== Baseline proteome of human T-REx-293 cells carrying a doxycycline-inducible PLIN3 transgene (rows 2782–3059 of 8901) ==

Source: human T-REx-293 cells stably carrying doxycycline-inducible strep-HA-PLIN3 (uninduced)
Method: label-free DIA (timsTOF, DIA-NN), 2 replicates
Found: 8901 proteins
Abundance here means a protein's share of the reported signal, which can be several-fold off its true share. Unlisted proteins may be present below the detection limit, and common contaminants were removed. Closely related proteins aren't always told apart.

Rank	Gene name	Description	Amount (ppm)
2782	UGDH	UDP-glucose 6-dehydrogenase	64
2783	AIF1L	Allograft inflammatory factor 1-like	64
2784	WDR13	WD repeat-containing protein 13	64
2785	ARPC1A	Actin-related protein 2/3 complex subunit 1A	64
2786	MRFAP1	MORF4 family-associated protein 1	64
2787	CHMP2B	Charged multivesicular body protein 2b	64
2788	UPF3B	Regulator of nonsense transcripts 3B	64
2789	TMT1A	Thiol S-methyltransferase TMT1A	64
2790	TMEM160	Transmembrane protein 160	64
2791	CEP170	Centrosomal protein of 170 kDa	64
2792	THG1L	Probable tRNA(His) guanylyltransferase	64
2793	EMC10	ER membrane protein complex subunit 10	64
2794	ORC5	Origin recognition complex subunit 5	64
2795	TRIP6	Thyroid receptor-interacting protein 6	64
2796	CCNT1	Cyclin-T1	64
2797	HAUS5	HAUS augmin-like complex subunit 5	64
2798	REXO4	RNA exonuclease 4	64
2799	RHOG	Rho-related GTP-binding protein RhoG	64
2800	TRUB1	Pseudouridylate synthase TRUB1	63
2801	DDX28	Probable ATP-dependent RNA helicase DDX28	63
2802	MARCHF5	E3 ubiquitin-protein ligase MARCHF5	63
2803	ZNF512	Zinc finger protein 512	63
2804	CNOT10	CCR4-NOT transcription complex subunit 10	63
2805	R3HCC1	R3H and coiled-coil domain-containing protein 1	63
2806	MED24	Mediator of RNA polymerase II transcription subunit 24	63
2807	YIPF5	Protein YIPF5	63
2808	TMEM214	Transmembrane protein 214	63
2809	FAM83G	Protein FAM83G	63
2810	DNAJC10	DnaJ homolog subfamily C member 10	63
2811	DCUN1D1	DCN1-like protein 1	63
2812	TXNDC9	Thioredoxin domain-containing protein 9	63
2813	UBA5	Ubiquitin-like modifier-activating enzyme 5	63
2814	CHMP6	Charged multivesicular body protein 6	63
2815	HKDC1	Hexokinase HKDC1	63
2816	ZC3H7B	Zinc finger CCCH domain-containing protein 7B	63
2817	MRPL3	Large ribosomal subunit protein uL3m	63
2818	KLC4	Kinesin light chain 4	63
2819	LSM6	U6 snRNA-associated Sm-like protein LSm6	63
2820	SUZ12	Polycomb protein SUZ12	63
2821	ZNF593	Zinc finger protein 593	63
2822	SRA1	Steroid receptor RNA activator 1	63
2823	IGF2R	Cation-independent mannose-6-phosphate receptor	63
2824	SELENOO	Protein adenylyltransferase SelO, mitochondrial	63
2825	MRPL28	Large ribosomal subunit protein bL28m	63
2826	BCR	Breakpoint cluster region protein	63
2827	S100A13	Protein S100-A13	63
2828	MKRN2	E3 ubiquitin-protein ligase makorin-2	63
2829	DNAJA4	DnaJ homolog subfamily A member 4	62
2830	EARS2	Nondiscriminating glutamyl-tRNA synthetase EARS2, mitochondrial	62
2831	TOR1B	Torsin-1B	62
2832	PRRC2A	Protein PRRC2A	62
2833	SMARCD1	SWI/SNF-related matrix-associated actin-dependent regulator of chromatin subfamily D member 1	62
2834	LDAH	Lipid droplet-associated hydrolase	62
2835	LCMT1	Leucine carboxyl methyltransferase 1	62
2836	IMP4	U3 small nucleolar ribonucleoprotein protein IMP4	62
2837	EXOC8	Exocyst complex component 8	62
2838	FAM199X	Protein FAM199X	62
2839	LIN7A	Protein lin-7 homolog A	62
2840	MTRES1	Mitochondrial transcription rescue factor 1	62
2841	RPP14	Ribonuclease P protein subunit p14	62
2842	GMPPB	Mannose-1-phosphate guanylyltransferase catalytic subunit beta	62
2843	CPT2	Carnitine O-palmitoyltransferase 2, mitochondrial	62
2844	MRPL50	Large ribosomal subunit protein mL50	62
2845	SRPK2	SRSF protein kinase 2	62
2846	SLX9	Ribosome biogenesis protein SLX9 homolog	62
2847	RNASEH2A	Ribonuclease H2 subunit A	62
2848	CCDC50	Coiled-coil domain-containing protein 50	62
2849	HNRNPLL	Heterogeneous nuclear ribonucleoprotein L-like	62
2850	PDRG1	p53 and DNA damage-regulated protein 1	62
2851	MON2	Protein MON2 homolog	62
2852	VPS4A	Vacuolar protein sorting-associated protein 4A	62
2853	KIF22	Kinesin-like protein KIF22	62
2854	NUP58	Nucleoporin p58/p45	62
2855	COA7	Cytochrome c oxidase assembly factor 7	62
2856	PBRM1	Protein polybromo-1	62
2857	DRAP1	Dr1-associated corepressor	62
2858	TPRG1L	Tumor protein p63-regulated gene 1-like protein	62
2859	WASL	Actin nucleation-promoting factor WASL	62
2860	TTK	Dual specificity protein kinase TTK	62
2861	STX4	Syntaxin-4	62
2862	POLRMT	DNA-directed RNA polymerase, mitochondrial	62
2863	NT5C2	Cytosolic purine 5'-nucleotidase	61
2864	PCID2	PCI domain-containing protein 2	61
2865	CCDC134	Coiled-coil domain-containing protein 134	61
2866	AP3B1	AP-3 complex subunit beta-1	61
2867	GPHN	Gephyrin	61
2868	MIA2	Melanoma inhibitory activity protein 2	61
2869	TBL2	Transducin beta-like protein 2	61
2870	SYNJ2BP	Synaptojanin-2-binding protein	61
2871	RIOK1	Serine/threonine-protein kinase RIO1	61
2872	PHF10	PHD finger protein 10	61
2873	ARAF	Serine/threonine-protein kinase A-Raf	61
2874	RLIG1	RNA ligase 1	61
2875	ZMAT2	Zinc finger matrin-type protein 2	61
2876	AP1S2	AP-1 complex subunit sigma-2	61
2877	GOPC	Golgi-associated PDZ and coiled-coil motif-containing protein	61
2878	MT-ND2	NADH-ubiquinone oxidoreductase chain 2	61
2879	PSMG2	Proteasome assembly chaperone 2	61
2880	PITHD1	PITH domain-containing protein 1	61
2881	CYSTM1	Cysteine-rich and transmembrane domain-containing protein 1	61
2882	BPTF	Nucleosome-remodeling factor subunit BPTF	61
2883	CNOT7	CCR4-NOT transcription complex subunit 7	61
2884	PRPF38B	Pre-mRNA-splicing factor 38B	61
2885	MTCH1	Mitochondrial carrier homolog 1	61
2886	CTCF	Transcriptional repressor CTCF	61
2887	RRAGA	Ras-related GTP-binding protein A	61
2888	AP2A2	AP-2 complex subunit alpha-2	61
2889	MAPRE2	Microtubule-associated protein RP/EB family member 2	61
2890	PRPSAP1	Phosphoribosyl pyrophosphate synthase-associated protein 1	61
2891	LANCL1	Glutathione S-transferase LANCL1	61
2892	PTGES2	Prostaglandin E synthase 2	61
2893	DDX49	Probable ATP-dependent RNA helicase DDX49	61
2894	AUP1	Lipid droplet-regulating VLDL assembly factor AUP1	61
2895	PRKCI	Protein kinase C iota type	61
2896	GOLGA3	Golgin subfamily A member 3	61
2897	DHX38	Pre-mRNA-splicing factor ATP-dependent RNA helicase PRP16	61
2898	RBM5	RNA-binding protein 5	60
2899	LEO1	RNA polymerase-associated protein LEO1	60
2900	WDR6	tRNA (34-2'-O)-methyltransferase regulator WDR6	60
2901	STX3	Syntaxin-3	60
2902	MMS19	MMS19 nucleotide excision repair protein homolog	60
2903	ASF1A	Histone chaperone ASF1A	60
2904	MRPL18	Large ribosomal subunit protein uL18m	60
2905	KHDRBS3	KH domain-containing, RNA-binding, signal transduction-associated protein 3	60
2906	TIMM10	Mitochondrial import inner membrane translocase subunit Tim10	60
2907	SGTB	Small glutamine-rich tetratricopeptide repeat-containing protein beta	60
2908	TAB1	TGF-beta-activated kinase 1 and MAP3K7-binding protein 1	60
2909	TMEM106B	Transmembrane protein 106B	60
2910	RPS19BP1	Active regulator of SIRT1	60
2911	DNPEP	Aspartyl aminopeptidase	60
2912	UBA3	NEDD8-activating enzyme E1 catalytic subunit	60
2913	SETD3	Actin-histidine N-methyltransferase	60
2914	EDRF1	Erythroid differentiation-related factor 1	60
2915	AK6	Adenylate kinase isoenzyme 6	60
2916	OTULIN	Ubiquitin thioesterase otulin	60
2917	ALG9	Alpha-1,2-mannosyltransferase ALG9	60
2918	MAGI1	Membrane-associated guanylate kinase, WW and PDZ domain-containing protein 1	60
2919	TXN2	Thioredoxin, mitochondrial	60
2920	SERPINB7	Serpin B7	60
2921	ANKHD1	Ankyrin repeat and KH domain-containing protein 1	60
2922	KAT7	Histone acetyltransferase KAT7	60
2923	GET4	Golgi to ER traffic protein 4 homolog	60
2924	COX15	Heme A synthase COX15	60
2925	TIMMDC1	Complex I assembly factor TIMMDC1, mitochondrial	60
2926	ICMT	Protein-S-isoprenylcysteine O-methyltransferase	60
2927	SH3GLB2	Endophilin-B2	60
2928	MRPL47	Large ribosomal subunit protein uL29m	60
2929	NPTN	Neuroplastin	60
2930	BPNT2	Golgi-resident adenosine 3',5'-bisphosphate 3'-phosphatase	60
2931	AAMDC	Mth938 domain-containing protein	60
2932	POLR3A	DNA-directed RNA polymerase III subunit RPC1	59
2933	RPF1	Ribosome production factor 1	59
2934	PPHLN1	Periphilin-1	59
2935	PPP6C	Serine/threonine-protein phosphatase 6 catalytic subunit	59
2936	CDCA8	Borealin	59
2937	ITPRID2	Protein ITPRID2	59
2938	AFG2A	ATPase family gene 2 protein homolog A	59
2939	TMEM263	Transmembrane protein 263	59
2940	GLYR1	Cytokine-like nuclear factor N-PAC	59
2941	RICTOR	Rapamycin-insensitive companion of mTOR	59
2942	RSL24D1	Probable ribosome biogenesis protein RLP24	59
2943	SAAL1	Protein SAAL1	59
2944	POLR3C	DNA-directed RNA polymerase III subunit RPC3	59
2945	ABRAXAS2	BRISC complex subunit Abraxas 2	59
2946	NACC1	Nucleus accumbens-associated protein 1	59
2947	DPYSL4	Dihydropyrimidinase-related protein 4	59
2948	PDK3	[Pyruvate dehydrogenase (acetyl-transferring)] kinase isozyme 3, mitochondrial	59
2949	INCENP	Inner centromere protein	59
2950	STIM1	Stromal interaction molecule 1	59
2951	RETSAT	All-trans-retinol 13,14-reductase	59
2952	ELOA	Elongin-A	59
2953	AK4	Adenylate kinase 4, mitochondrial	59
2954	DUSP3	Dual specificity protein phosphatase 3	59
2955	MOSPD2	Motile sperm domain-containing protein 2	59
2956	HECTD3	E3 ubiquitin-protein ligase HECTD3	59
2957	IFT81	Intraflagellar transport protein 81 homolog	59
2958	COPS7A	COP9 signalosome complex subunit 7a	59
2959	DYNLT1	Dynein light chain Tctex-type 1	59
2960	TRAPPC3	Trafficking protein particle complex subunit 3	59
2961	DTNB/DTNA	Dystrobrevin beta	59
2962	ARFGAP2	ADP-ribosylation factor GTPase-activating protein 2	59
2963	PYCR1	Pyrroline-5-carboxylate reductase 1, mitochondrial	59
2964	DHX8	ATP-dependent RNA helicase DHX8	59
2965	MYH16	Putative uncharacterized protein MYH16	59
2966	GINS4	DNA replication complex GINS protein SLD5	59
2967	GTSE1	G2 and S phase-expressed protein 1	59
2968	PEF1	Peflin	58
2969	TMA16	Translation machinery-associated protein 16	58
2970	DCTN4	Dynactin subunit 4	58
2971	CUTA	Protein CutA	58
2972	CUSTOS	Protein CUSTOS	58
2973	CRIPT	Cysteine-rich PDZ-binding protein	58
2974	OGFOD1	Prolyl 3-hydroxylase OGFOD1	58
2975	PIK3C3	Phosphatidylinositol 3-kinase catalytic subunit type 3	58
2976	POLR3B	DNA-directed RNA polymerase III subunit RPC2	58
2977	HSD17B8	(3R)-3-hydroxyacyl-CoA dehydrogenase	58
2978	ACOT13	Acyl-coenzyme A thioesterase 13	58
2979	PITPNA	Phosphatidylinositol transfer protein alpha isoform	58
2980	NSMCE3	Non-structural maintenance of chromosomes element 3 homolog	58
2981	DHX29	ATP-dependent RNA helicase DHX29	58
2982	ELP2	Elongator complex protein 2	58
2983	TMBIM6	Bax inhibitor 1	58
2984	IFT27	Intraflagellar transport protein 27 homolog	58
2985	HMGN4	High mobility group nucleosome-binding domain-containing protein 4	58
2986	PIP5K1A	Phosphatidylinositol 4-phosphate 5-kinase type-1 alpha	58
2987	PARG	Poly(ADP-ribose) glycohydrolase	58
2988	B4GALT7	Beta-1,4-galactosyltransferase 7	58
2989	TERF2	Telomeric repeat-binding factor 2	58
2990	CBL	E3 ubiquitin-protein ligase CBL	58
2991	ATOX1	Copper transport protein ATOX1	58
2992	SUGP2	SURP and G-patch domain-containing protein 2	58
2993	MICU1	Calcium uptake protein 1, mitochondrial	58
2994	SGSM2	Small G protein signaling modulator 2	58
2995	ZIC2	Zinc finger protein ZIC 2	58
2996	CELF1	CUGBP Elav-like family member 1	58
2997	ATP5F1EP2	ATP synthase subunit epsilon-like protein, mitochondrial	58
2998	ZNF711	Zinc finger protein 711	58
2999	PCK2	Phosphoenolpyruvate carboxykinase [GTP], mitochondrial	58
3000	TOP1MT	DNA topoisomerase I, mitochondrial	58
3001	NELFA	Negative elongation factor A	58
3002	TRABD	TraB domain-containing protein	57
3003	GPR107	Protein GPR107	57
3004	POLR1B	DNA-directed RNA polymerase I subunit RPA2	57
3005	TFB2M	Dimethyladenosine transferase 2, mitochondrial	57
3006	TAF9/TAF9B	Transcription initiation factor TFIID subunit 9	57
3007	ZNF460	Zinc finger protein 460	57
3008	LYRM2	LYR motif-containing protein 2	57
3009	NCR3LG1	Natural cytotoxicity triggering receptor 3 ligand 1	57
3010	PDCD4	Programmed cell death protein 4	57
3011	RBPJ	Recombining binding protein suppressor of hairless	57
3012	AMPD2	AMP deaminase 2	57
3013	RAD18	E3 ubiquitin-protein ligase RAD18	57
3014	NMD3	60S ribosomal export protein NMD3	57
3015	COG3	Conserved oligomeric Golgi complex subunit 3	57
3016	PKP2	Plakophilin-2	57
3017	TOX4	TOX high mobility group box family member 4	57
3018	PEX11B	Peroxisomal membrane protein 11B	57
3019	VPS33A	Vacuolar protein sorting-associated protein 33A	57
3020	USP38	Ubiquitin carboxyl-terminal hydrolase 38	57
3021	SETDB1	Histone-lysine N-methyltransferase SETDB1	57
3022	GPD1L	Glycerol-3-phosphate dehydrogenase 1-like protein	57
3023	POLD3	DNA polymerase delta subunit 3	57
3024	CAPN1	Calpain-1 catalytic subunit	57
3025	ARHGAP35	Rho GTPase-activating protein 35	57
3026	NECAP2	Adaptin ear-binding coat-associated protein 2	57
3027	BRD4	Bromodomain-containing protein 4	57
3028	MTARC1	Mitochondrial amidoxime-reducing component 1	57
3029	UPF2	Regulator of nonsense transcripts 2	57
3030	ITPR1	Inositol 1,4,5-trisphosphate-gated calcium channel ITPR1	57
3031	SNRNP27	U4/U6.U5 small nuclear ribonucleoprotein 27 kDa protein	57
3032	BAG5	BAG family molecular chaperone regulator 5	57
3033	MIPEP	Mitochondrial intermediate peptidase	57
3034	PLEKHF1	Pleckstrin homology domain-containing family F member 1	57
3035	ZC3H13	Zinc finger CCCH domain-containing protein 13	57
3036	SLC27A2	Long-chain fatty acid transport protein 2	57
3037	CRYBG3	Very large A-kinase anchor protein	57
3038	CRLF3	Cytokine receptor-like factor 3	57
3039	RRP8	Ribosomal RNA-processing protein 8	57
3040	CA8	Carbonic anhydrase-related protein	56
3041	ABCF3	ATP-binding cassette sub-family F member 3	56
3042	SKA3	Spindle and kinetochore-associated protein 3	56
3043	NFYB	Nuclear transcription factor Y subunit beta	56
3044	MED4	Mediator of RNA polymerase II transcription subunit 4	56
3045	EHD1	EH domain-containing protein 1	56
3046	SCAF1	Splicing factor, arginine/serine-rich 19	56
3047	RBM41	RNA-binding protein 41	56
3048	SHMT1	Serine hydroxymethyltransferase, cytosolic	56
3049	EXOC6	Exocyst complex component 6	56
3050	PHPT1	14 kDa phosphohistidine phosphatase	56
3051	CHCHD1	Small ribosomal subunit protein mS37	56
3052	CYB5A	Cytochrome b5	56
3053	SFXN2	Sideroflexin-2	56
3054	XRCC4	DNA repair protein XRCC4	56
3055	METTL2B/METTL2A	tRNA N(3)-cytidine methyltransferase METTL2B	56
3056	DDA1	DET1- and DDB1-associated protein 1	56
3057	PPWD1	Peptidylprolyl isomerase domain and WD repeat-containing protein 1	56
3058	DDX41	Probable ATP-dependent RNA helicase DDX41	56
3059	DCAKD	Dephospho-CoA kinase domain-containing protein	56